TAX1BP3 Tax1-binding protein 3, Gallus gallus

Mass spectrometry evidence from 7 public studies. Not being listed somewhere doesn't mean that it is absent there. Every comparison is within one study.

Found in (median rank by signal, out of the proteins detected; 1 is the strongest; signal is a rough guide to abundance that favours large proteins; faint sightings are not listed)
* midbrain [#470 of 5800 (1 study)]
* chondrogenic micromass culture [#1400 of 5900 (1 study)]
* embryonic fibroblasts [#1300 of 2300 (1 study)]
* liver [#2100 of 5300 (1 study)]
* DT40 cells [#3200 of 6100 (1 study)]
* brain [#3300 of 6300 (1 study)]
* bursa of Fabricius (Gallus gallus with Reticuloendotheliosis virus) [#3800 of 5600 (1 study)]